Title: Oryza sativa Ubiquitin receptor RAD23 (Os02g0179300)

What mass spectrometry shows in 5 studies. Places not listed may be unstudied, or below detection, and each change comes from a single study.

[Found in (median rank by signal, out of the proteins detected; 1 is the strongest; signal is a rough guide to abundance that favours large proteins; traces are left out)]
cultured cells | #1300 of 1900 (1 study)
shoot (Oryza sativa with Rhizoctonia solani) | #2600 of 4300 (1 study)
shoot | #2700 of 4300 (1 study)
leaf | #4500 of 7800 (3 studies, 3300 to 7000)